## Felis catus ISG15 ISG15 ubiquitin like modifier

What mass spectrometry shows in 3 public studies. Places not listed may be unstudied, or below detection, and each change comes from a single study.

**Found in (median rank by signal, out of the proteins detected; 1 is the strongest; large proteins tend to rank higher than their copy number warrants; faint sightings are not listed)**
• blood serum — no. 260 of 1600 (1 study)
• connective tissue — no. 840 of 1800 (1 study)
• renal medulla — no. 1200 of 2400 (1 study)
• renal cortex — no. 1600 of 2600 (1 study)